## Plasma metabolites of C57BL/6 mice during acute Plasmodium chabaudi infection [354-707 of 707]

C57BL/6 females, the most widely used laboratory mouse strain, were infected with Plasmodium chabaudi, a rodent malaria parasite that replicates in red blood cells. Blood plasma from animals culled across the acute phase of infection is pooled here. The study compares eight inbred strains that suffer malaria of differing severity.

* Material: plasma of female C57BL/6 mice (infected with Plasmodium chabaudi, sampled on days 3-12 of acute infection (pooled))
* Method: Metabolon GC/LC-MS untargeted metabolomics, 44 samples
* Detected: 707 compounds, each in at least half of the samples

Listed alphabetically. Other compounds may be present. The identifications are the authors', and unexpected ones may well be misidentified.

Name,Seen in
HexCer 18:1;O2/18:0,44/44
HexCer 18:1;O2/24:1 (tentative),44/44
HexCer 38:1;O2 (tentative),44/44
HexCer 41:2;O2 (tentative),43/44
Hippuric acid,44/44
Histamine,44/44
Histidine,44/44
Homoarginine,23/44
Homocitrulline,44/44
Homostachydrine (tentative),44/44
Homovanillic acid sulfate,31/44
Hydantoin-5-propionic acid,41/44
Hydroquinone sulfate,28/44
Hydroxyasparagine (tentative),34/44
Hypotaurine,44/44
Imidazoleacetic acid,36/44
Imidazolelactic acid,40/44
Imidazolepropionic acid,42/44
Iminodiacetic acid,44/44
IMP,27/44
Indole-3-carboxaldehyde,44/44
Indole-3-carboxylic acid,43/44
Indoleacetic acid,44/44
Indoleacetylcarnitine (tentative),41/44
Indoleacetylglycine,44/44
Indoleacrylic acid,29/44
Indolelactic acid,44/44
Indolepropionic acid,44/44
Indolepropionylglycine,23/44
Indoxyl sulfate,44/44
Inosine,44/44
Isocaproylglycine,44/44
Isocitric lactone,43/44
Isoleucine,44/44
Isovaleric acid,40/44
Isovalerylglycine,44/44
Itaconic acid,44/44
Kynurenic acid,44/44
Kynurenine,44/44
LacCer 18:1;O2/16:0,39/44
Lactic acid,44/44
Leucine,44/44
Linoleic acid,44/44
Linoleoyl ethanolamide,44/44
LPC 16:0,44/44
LPC 16:0 (tentative),44/44
LPC 16:1 (tentative),44/44
LPC 18:0,44/44
LPC 18:1,44/44
LPC 18:2,44/44
LPC 18:3 (tentative),44/44
LPC 20:4 (tentative),44/44
LPC 24:0,44/44
LPC P-16:0 (tentative),44/44
LPE 16:0,44/44
LPE 18:0,44/44
LPE 18:0 (tentative),44/44
LPE 18:1,44/44
LPE 18:2 (tentative),44/44
LPE 20:4 (tentative),44/44
LPE P-16:0 (tentative),44/44
LPE P-18:0 (tentative),44/44
LPE P-18:1 (tentative),44/44
LPG 16:0 (tentative),44/44
LPG 18:1 (tentative),26/44
LPG 18:2 (tentative),44/44
LPI 16:0,43/44
LPI 18:0,44/44
LPI 18:1,34/44
LPI 18:2 (tentative),44/44
LPI 20:4 (tentative),44/44
Lysine,44/44
Maleic acid,34/44
Malic acid,44/44
Malonic acid,43/44
Mannitol or Sorbitol,44/44
Mannonic acid (tentative),26/44
Mannose,43/44
Methionine,44/44
Methionine sulfone,44/44
Methionine sulfoxide,44/44
Methyl glucopyranoside,44/44
Methyl indole-3-acetate,43/44
Methylmalonic acid,40/44
Methylsuccinic acid,44/44
MG 14:0,27/44
MG 16:0,44/44
MG 16:1 (tentative),44/44
MG 17:1 (tentative),33/44
MG 18:1,44/44
MG 18:2,44/44
MG 18:3,43/44
MG 20:2,41/44
MG 20:2 (tentative),35/44
MG 20:3,44/44
MG 20:4,43/44
MG 22:6,41/44
MG 22:6 (tentative),31/44
myo-Inositol,43/44
Myristic acid,44/44
"N,N,N-Trimethyl-5-aminovaleric acid",44/44
"N,N,N-Trimethyl-alanylproline betaine",44/44
N-Acetyl-1-methylhistidine (tentative),41/44
N-Acetyl-2-aminooctanoic acid (tentative),44/44
N-Acetyl-beta-alanine,44/44
N-Acetylalanine,42/44
N-Acetylarginine,37/44
N-Acetylasparagine,44/44
N-Acetylaspartic acid,44/44
N-Acetylaspartylglutamic acid,42/44
N-Acetylcitrulline,44/44
N-Acetylglucosamine or N-Acetylgalactosamine,31/44
N-Acetylglutamic acid,44/44
N-Acetylglutamine,44/44
N-Acetylglycine,39/44
N-Acetylhistidine,44/44
N-Acetylhomocitrulline,44/44
N-Acetylisoleucine,44/44
N-Acetylisoputreanine (tentative),44/44
N-Acetylkynurenine,44/44
N-Acetylleucine,44/44
N-Acetylmethionine,44/44
N-Acetylneuraminic acid,44/44
N-Acetylphenylalanine,44/44
N-Acetylputrescine,44/44
N-Acetylserine,44/44
N-Acetyltaurine,44/44
N-Acetylthreonine,44/44
N-Acetyltryptophan,44/44
N-Acetyltyrosine,44/44
N-Acetylvaline,44/44
N-delta-Acetylornithine,44/44
N-Formylanthranilic acid,44/44
N-Formylmethionine,44/44
N-Formylphenylalanine,22/44
N-Glycolylneuraminic acid,41/44
N-Linoleoyltaurine (tentative),44/44
N-Methylpipecolic acid,44/44
N-Methylproline,44/44
N-Monomethylarginine,44/44
N-Octanoylglycine,43/44
N-Oleoyltaurine,44/44
N-Palmitoyltaurine,41/44
N-Stearoyltaurine,42/44
N1-Acetylspermidine,44/44
N1-Methyl-2-pyridone-5-carboxamide,44/44
"N2,N2-Dimethylguanosine",31/44
"N2,N5-Diacetylornithine",44/44
"N2,N6-Diacetyllysine",44/44
N4-Acetylcytidine,44/44
"N6,N6,N6-Trimethyllysine",44/44
"N6,N6-Dimethyllysine",44/44
N6-Acetyllysine,44/44
N6-Carbamoylthreonyladenosine,44/44
N6-Methyllysine,44/44
N6-Succinyladenosine,25/44
Nicotinamide,44/44
Nicotinamide N-oxide,26/44
Nicotinic acid riboside,24/44
Nonadecanedioic acid,44/44
Nonadecanoic acid,44/44
O-Sulfotyrosine,44/44
Octadecadienedioic acid (tentative),44/44
Octadecanedioic acid,44/44
Octadecenedioic acid (tentative),44/44
Oleic acid or Vaccenic acid,44/44
Oleoyl ethanolamide,44/44
Ophthalmic acid,39/44
Ornithine,44/44
Orotic acid,44/44
Orotidine,44/44
p-Cresol glucuronide (tentative),44/44
p-Cresol sulfate,44/44
Palmitic acid,44/44
Palmitoleic acid,44/44
Palmitoyl ethanolamide,44/44
Pantothenic acid,44/44
PC 14:0/16:0,44/44
PC 14:0/20:4 (tentative),44/44
PC 16:0/16:0,44/44
PC 16:0/16:1 (tentative),44/44
PC 16:0/18:0,44/44
PC 16:0/18:1,44/44
PC 16:0/18:2,44/44
PC 16:0/18:3 (tentative),44/44
PC 16:0/20:4,44/44
PC 16:0/22:6,44/44
PC 16:1/18:2 (tentative),44/44
PC 16:1/18:3 (tentative),43/44
PC 18:0/18:1,44/44
PC 18:0/18:2 (tentative),44/44
PC 18:0/20:4,44/44
PC 18:0/22:6,44/44
PC 18:1/18:2 (tentative),27/44
PC 18:1/22:6 (tentative),44/44
PC 18:2/18:2,44/44
PC 18:2/18:3 (tentative),44/44
PC 18:2/20:4 (tentative),44/44
PC P-16:0/16:0 (tentative),44/44
PC P-16:0/18:1 (tentative),44/44
PC P-16:0/18:2 (tentative),37/44
PC P-16:0/20:4 (tentative),44/44
PE 16:0/16:0 (tentative),43/44
PE 16:0/18:1,44/44
PE 16:0/18:2,44/44
PE 16:0/20:4 (tentative),44/44
PE 16:0/22:6 (tentative),44/44
PE 18:0/18:1,44/44
PE 18:0/18:2 (tentative),44/44
PE 18:0/20:4,44/44
PE 18:0/22:6 (tentative),44/44
PE 18:1/18:2 (tentative),44/44
PE 18:1/20:4 (tentative),44/44
PE 18:1/22:6 (tentative),44/44
PE 18:2/18:2 (tentative),44/44
PE 18:2/20:4 (tentative),44/44
PE P-16:0/18:1 (tentative),44/44
PE P-16:0/20:4 (tentative),44/44
PE P-18:0/18:2 (tentative),44/44
PE P-18:0/20:4 (tentative),44/44
Pentadecanoic acid,44/44
PG 18:0/18:1,24/44
Phenol glucuronide,25/44
Phenol sulfate,44/44
Phenylacetic acid,44/44
Phenylacetylcarnitine,42/44
Phenylacetylglutamine,28/44
Phenylacetylglycine,44/44
Phenylalanine,44/44
Phenyllactic acid,44/44
Phenylpropionylglycine,38/44
Phenylpyruvic acid,44/44
Phosphate,44/44
Phosphocholine,44/44
Phosphoethanolamine,44/44
PI 16:0/18:1 (tentative),40/44
PI 16:0/18:2,44/44
PI 16:0/20:4 (tentative),44/44
PI 18:0/18:2,44/44
PI 18:0/20:4,44/44
PI 18:1/20:4 (tentative),44/44
Picolinic acid,44/44
Pimelic acid,40/44
Pimeloylcarnitine or 3-Methyladipoylcarnitine,41/44
Pipecolic acid,44/44
Pro-Hyp-Pro,44/44
Proline,44/44
Propionylglycine,37/44
Pseudouridine,44/44
Putrescine,44/44
Pyridoxal,44/44
Pyridoxamine,44/44
Pyroglutamic acid,44/44
Pyroglutamine (tentative),36/44
Pyruvic acid,44/44
Quinic acid,33/44
Quinolinic acid,43/44
Retinal,38/44
Retinol,44/44
Ribitol,44/44
Riboflavin,44/44
Ribonic acid,44/44
Ribulonic acid or Xylulonic acid (tentative),42/44
S-Adenosylhomocysteine,30/44
S-Methylcysteine,44/44
S-Methylglutathione,31/44
S-Methylmethionine,44/44
S-Sulfocysteine,44/44
Salicylic acid,31/44
Salicyluric acid,33/44
Sarcosine,44/44
Sebacic acid,44/44
Serine,44/44
Serotonin,44/44
SM 18:0;O2/16:0 (tentative),44/44
SM 18:0;O2/22:0 (tentative),44/44
SM 18:1;O2/16:0;O (tentative),44/44
SM 18:1;O2/18:0,44/44
SM 18:1;O2/20:2 or SM 18:2;O2/20:1 or SM 16:1;O2/22:2 (tentative),40/44
SM 18:1;O2/22:0 (tentative),44/44
SM 18:1;O2/23:0 (tentative),44/44
SM 18:1;O2/24:0,44/44
SM 18:2;O2/18:1 (tentative),44/44
SM 18:2;O2/23:1 (tentative),44/44
SM 18:2;O2/24:2 (tentative),44/44
SM 32:1;O2 (tentative),44/44
SM 32:2;O2 (tentative),40/44
SM 33:1;O2 (tentative),44/44
SM 34:1;O2,44/44
SM 34:2;O2 (tentative),44/44
SM 35:1;O2,44/44
SM 36:0;O2 (tentative),44/44
SM 36:2;O2,44/44
SM 37:1;O2 (tentative),44/44
SM 38:0;O2 (tentative),24/44
SM 38:1;O2 (tentative),44/44
SM 38:2;O2 (tentative),44/44
SM 39:1;O2 (tentative),44/44
SM 39:2;O2 (tentative),44/44
SM 40:2;O2 (tentative),44/44
SM 40:3;O2 (tentative),44/44
SM 41:2;O2 (tentative),44/44
SM 42:2;O2 (tentative),44/44
SM 42:3;O2 (tentative),44/44
SM 43:1;O2 (tentative),43/44
Spermidine,44/44
Sphingadienine,39/44
Sphinganine,44/44
Sphinganine 1-phosphate,44/44
Sphingosine,44/44
Sphingosine 1-phosphate,44/44
Stachydrine,44/44
Stearic acid,44/44
Stearidonic acid,44/44
Stearoyl ethanolamide,44/44
Suberic acid,44/44
Succinic acid,44/44
Sulfate (tentative),44/44
Taurine,44/44
Taurochenodeoxycholic acid,44/44
Taurocholic acid,44/44
Taurodeoxycholic acid,43/44
Taurohyodeoxycholic acid,44/44
Tauromuricholic acid,44/44
Tauroursodeoxycholic acid,44/44
Tetradecadienedioic acid (tentative),41/44
Tetradecanedioic acid,44/44
Thiamine,44/44
Thioproline,44/44
Threonic acid,44/44
Threonine,44/44
Thymidine,44/44
Thymine,43/44
Thyroxine,38/44
Tiglylcarnitine,35/44
Tiglylglycine,44/44
trans-2-Hexenoylglycine,31/44
trans-4-Hydroxyproline,44/44
Trigonelline,44/44
Trimethylamine N-oxide,44/44
Tryptophan,44/44
Tyrosine,44/44
Undecanedioic acid,26/44
Uracil,44/44
Urea,44/44
Uric acid,44/44
Uridine,44/44
Ursocholic acid,42/44
Ursodeoxycholic acid,42/44
Valerylglycine,44/44
Valine,44/44
Xanthosine,35/44
Xanthurenic acid,40/44
Xylose,39/44